prmC, Release factor glutamine methyltransferase, Bacillus subtilis

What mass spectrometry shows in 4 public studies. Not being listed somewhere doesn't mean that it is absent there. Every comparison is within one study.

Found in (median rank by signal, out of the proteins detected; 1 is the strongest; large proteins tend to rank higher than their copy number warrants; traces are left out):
- pellicle biofilm	no. 570 of 2500 (1 study)
- cultured cells	no. 1200 of 1800 (3 studies, 1100 to 1200)

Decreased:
- 3% ethanol (60 min) vs untreated [Bacillus subtilis PY79 wild-type cells]: 1.5× (n=3)